## Polar metabolome of HK157 human glioma stem-like cell neurospheres in human plasma-like medium

HK157 is a glioma stem-like cell line established from a human glioblastoma and grown as neurospheres. In this experiment the cells were cultured in human plasma-like medium, which reproduces the nutrient composition of human plasma more closely than standard media. They were the tracer-free comparison for 15N2-glutamine labelling, and metabolites were extracted from cell pellets and measured by HILIC LC-MS.

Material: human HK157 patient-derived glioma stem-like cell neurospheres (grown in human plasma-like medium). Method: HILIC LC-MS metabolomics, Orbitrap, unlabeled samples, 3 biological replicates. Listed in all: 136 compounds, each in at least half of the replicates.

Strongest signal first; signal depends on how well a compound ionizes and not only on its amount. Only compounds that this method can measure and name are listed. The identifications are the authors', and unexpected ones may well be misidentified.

1. Creatine
2. Glutamine
3. Glutamic acid
4. Phosphorylcholine
5. Proline
6. FA 16:0
7. N-Acetylaspartic acid
8. Carnitine
9. FA 18:0
10. Glutathione
11. Lactic acid
12. Taurine
13. Aspartic acid
14. Alanine
15. FA 8:0
16. Histidine
17. Malic acid
18. Cystathionine
19. Nicotinamide
20. CAR 2:0
21. Uric acid
22. myo-Inositol
23. Fructose 6-phosphate
24. Mannose 6-phosphate
25. Galactose 1-phosphate
26. Glucose 6-phosphate
27. Citrulline
28. Threonine
29. Isoleucine
30. Phosphoethanolamine
31. S-Adenosylmethionine
32. Lysine
33. N-Undecanoylglycine
34. ATP
35. Serine
36. Citric acid or Isocitric acid
37. Hypotaurine
38. Glycine
39. FA 12:0
40. Asparagine
41. Cytosine
42. Pyridoxine
43. Ornithine
44. Adenosine
45. FA 18:1
46. FA 14:0
47. NAD+
48. Hypoxanthine
49. 5'-Methylthioadenosine
50. Glu-Asp
51. Phosphodimethylethanolamine
52. Oxalic acid
53. Hexitol
54. Tyrosine
55. Threonic acid
56. UDP-N-acetylglucosamine
57. 3-Hydroxy-3-methylglutaric acid
58. Fumaric acid
59. Glycerophosphoethanolamine
60. Cyclic ADP-ribose
61. UDP-glucose
62. UTP
63. Cysteinesulfinic acid
64. Valine
65. Pyruvic acid
66. trans-4-Hydroxyproline or cis-4-Hydroxyproline
67. Cysteic acid
68. FA 16:1
69. Gluconic acid
70. Citramalic acid or 2-Hydroxyglutaric acid
71. Oxohexanoic acid
72. Glycerophosphoinositol
73. Decanoic acid
74. 2-Hydroxybutyric acid
75. CDP-ethanolamine
76. Sulfolactic acid
77. N-Acetylglycine
78. Succinic acid
79. Uridine
80. Aminoadipic acid
81. GTP
82. Cysteinylglycine
83. CAR 3:0
84. N-Acetyl-2-aminoadipic acid
85. ADP
86. Glycerol cyclic phosphate
87. 2-Oxoglutaric acid
88. CTP
89. Argininosuccinic acid
90. UMP
91. Ribitol
92. Dimethylarginine
93. Arabitol
94. Glucose 1-phosphate
95. N6,N6,N6-Trimethyllysine
96. Xylitol
97. Deoxyinosine
98. AMP
99. Trigonelline
100. Guanine
101. N-Acetylneuraminic acid
102. Glu-Gln
103. N-Acetylmethionine
104. 3-Hydroxybutyric acid
105. CMP
106. Ophthalmic acid
107. Gamma-linolenic acid
108. Itaconic acid
109. Orotic acid
110. CDP-choline
111. N-Acetylalanine
112. Azelaic acid
113. trans-Aconitic acid
114. Glucosamine 6-phosphate
115. N,N-Dimethyllysine
116. UDP
117. Deoxyguanosine
118. Guanidoacetic acid
119. Glyceric acid
120. NADP+
121. Glycerol 3-phosphate
122. Monoethyl malonate
123. GMP
124. Allantoin
125. IMP
126. Fucose 1-phosphate
127. Aspartylglucosamine
128. Guanosine
129. 5-Methylcytosine
130. Glu-Glu
131. 2-Mannosyl-3-phosphoglycerate
132. Glycerol 2-phosphate
133. Levodopa
134. Biotin
135. Thioproline
136. S-Adenosylhomocysteine

Creatine is most prominent, followed by glutamine, glutamate, phosphorylcholine and proline. The four hexose phosphates share practically the same value because the method cannot tell these isomers apart.